# C6 – Complement component C6 in Sus scrofa

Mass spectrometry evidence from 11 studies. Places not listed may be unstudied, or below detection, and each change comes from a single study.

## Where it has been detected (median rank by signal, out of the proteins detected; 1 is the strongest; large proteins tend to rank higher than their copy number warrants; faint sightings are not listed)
* blood plasma | #90 of 1000 (1 study)
* cerebrospinal fluid | #160 of 740 (1 study)
* blood serum | #120 of 320 (1 study)
* lung | #1800 of 6100 (1 study)
* lung upper lobe | #1700 of 2900 (1 study)
* right atrium | #2500 of 5200 (1 study)
* right ventricle | #2500 of 5000 (1 study)
* lung | #2400 of 4600 (1 study)
* left ventricle | #2600 of 5000 (1 study)
* granulosa cells | #2500 of 4300 (1 study)
* ileum | #2200 of 3300 (1 study)
* cecum | #2400 of 3500 (1 study)
* left atrium | #2900 of 5200 (1 study)

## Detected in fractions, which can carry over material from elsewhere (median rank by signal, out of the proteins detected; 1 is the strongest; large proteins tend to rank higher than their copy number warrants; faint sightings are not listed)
* blood plasma, depleted of abundant proteins | #120 of 1100 (1 study)

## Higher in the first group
* skeletal muscle (tibialis cranialis) of 3.5-month-old pigs; Duchenne muscular dystrophy model (DMD exon 52 deletion) vs wild type: 1.8× (n=3)

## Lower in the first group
* blood plasma of female Yorkshire pigs depleted of abundant proteins, 36 h into the experiment; abdominal sepsis with early APRV vs sham laparotomy: 1.9× (n=4)